== ces2b (Uncharacterized protein ces2b), Danio rerio ==

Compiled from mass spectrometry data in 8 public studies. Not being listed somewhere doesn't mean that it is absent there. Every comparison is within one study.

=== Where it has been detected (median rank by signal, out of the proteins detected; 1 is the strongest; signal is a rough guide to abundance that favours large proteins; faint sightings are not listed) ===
gut  rank 15 of 480 (1 study)
liver  rank 100 of 3000 (2 studies, 44 to 160)
gastrointestinal tract  rank 130 of 1700 (1 study)
testis  rank 220 of 1100 (1 study)
larva  rank 1700 of 6000 (1 study)
eye  rank 1500 of 2700 (1 study)
sperm  rank 2200 of 4700 (1 study)
larval trunk  rank 3800 of 5700 (1 study)